# Mus musculus Spermatogenesis-associated serine-rich protein 1 (Spats1)

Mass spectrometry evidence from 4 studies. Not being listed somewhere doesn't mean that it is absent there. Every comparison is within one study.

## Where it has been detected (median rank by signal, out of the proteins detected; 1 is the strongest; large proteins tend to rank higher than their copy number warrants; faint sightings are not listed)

round spermatids; #3600 of 7000 (1 study)
testis; #5500 of 8400 (1 study)

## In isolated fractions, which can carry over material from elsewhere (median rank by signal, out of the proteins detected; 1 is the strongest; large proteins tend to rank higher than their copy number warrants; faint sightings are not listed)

gonadal white adipocytes, culture medium; #1800 of 6900 (1 study)

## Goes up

early diplotene vs late pachytene spermatocytes [sorted male germ cells from mouse testis]: 1.7× (n=3)

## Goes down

medium from Atg7 knockout adipocytes vs medium from wild type adipocytes, both on high-fat diet [medium conditioned for 24 h by gonadal white adipose tissue adipocytes from high-fat-diet-fed mice]: 2.5× (n=4)
round spermatids vs late diplotene spermatocytes [sorted male germ cells from mouse testis]: 2.4× (n=3)

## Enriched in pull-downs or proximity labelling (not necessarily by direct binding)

PSD95 intrabody-TurboID vs control TurboID [biotinylated proteins captured from hippocampal CA1 pyramidal neurons of mice]: 4.9× (n=4)
Homer1 intrabody-TurboID vs control TurboID [biotinylated proteins captured from hippocampal CA1 pyramidal neurons of mice]: 4.8× (n=4)